SCL30, Serine/arginine-rich SC35-like splicing factor SCL30 in Arabidopsis thaliana

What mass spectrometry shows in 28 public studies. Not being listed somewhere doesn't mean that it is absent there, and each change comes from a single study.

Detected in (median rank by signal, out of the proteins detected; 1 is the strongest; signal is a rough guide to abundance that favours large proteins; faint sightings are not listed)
mature pollen  #1200 of 3700 (1 study)
cultured cells  #1300 of 3500 (3 studies, 990 to 1800)
embryo  #980 of 1900 (1 study)
seed  #2900 of 7800 (1 study)
whole plant  #3000 of 8500 (2 studies, 1500 to 4500)
seedling  #2500 of 5600 (8 studies, middle half 2200 to 3200)
root  #2600 of 4800 (3 studies, 1900 to 2700)
cell suspension culture  #2900 of 4800 (1 study)

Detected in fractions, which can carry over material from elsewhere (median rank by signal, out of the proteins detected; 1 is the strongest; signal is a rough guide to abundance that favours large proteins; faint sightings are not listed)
inflorescence, nuclei-enriched extract  #740 of 3200 (1 study)
cell suspension culture, soluble fraction  #1300 of 6000 (1 study)

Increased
nitrogen starvation vs control with nitrogen, in atg8 nine-gene mutant, in Arabidopsis thaliana plants: 1.5× (n=4)

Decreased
nitrogen starvation vs control with nitrogen, in atg5 knockout, in Arabidopsis thaliana plants: 1.6× (n=4)

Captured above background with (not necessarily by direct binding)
NRPD1-3xFLAG pull-down vs nrpd1-3 mutant without tag, in anti-FLAG pull-downs from flowers of Arabidopsis thaliana: 3.2× (n=3)
AtGRP7 RNA-bait pull-down vs empty beads, in pull-downs with beads from nucleoplasmic protein extract of Arabidopsis thaliana: 4.7× (n=4)
CASP1-TurboID vs plasma membrane TurboID (SYP122), in streptavidin pull-downs from roots of Arabidopsis thaliana seedlings fed biotin: quantified only in CASP1-TurboID (n=3)
ACINUS-TurboID vs TurboID-YFP control, in streptavidin pull-downs from 10-day-old Arabidopsis thaliana seedlings: quantified only in ACINUS-TurboID (n=3)
PININ-TurboID vs TurboID-YFP control, in streptavidin pull-downs from 10-day-old Arabidopsis thaliana seedlings: 9.2× (n=3)
AHA-labelled click enrichment vs no-AHA control, in click-enriched newly synthesized proteins from Arabidopsis thaliana seedlings: quantified only in AHA unstressed (n=4)
RSB-TurboID pull-down vs YFP-TurboID control, in streptavidin pull-downs from biotin-treated Arabidopsis thaliana seedlings expressing TurboID fusions: 19× (n=3)

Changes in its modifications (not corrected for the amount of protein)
K230 ubiquitination (K-ε-GG) (Q8L3X8): dexamethasone (10 µM, 6 h, VND7 induction) vs mock, in VND7-VP16-GR line, in 10-day-old Arabidopsis thaliana seedlings: 2.6× higher (n=4)
S248 and/or S250 and/or S252 phosphorylation (Q8L3X8): phosphite vs phosphate-starved, in Arabidopsis thaliana suspension cell cultures: 4.1× higher (n=3)
S254 phosphorylation (Q8L3X8): phosphate vs phosphate-starved, in Arabidopsis thaliana suspension cell cultures: 7.5× lower (n=4)
S256 and/or S260 phosphorylation (Q8L3X8): phosphate vs phosphate-starved, in Arabidopsis thaliana suspension cell cultures: 6× lower (n=4)
Y209 phosphorylation (Q8L3X8): phosphate vs phosphite, in Arabidopsis thaliana suspension cell cultures: 3.2× lower (n=3)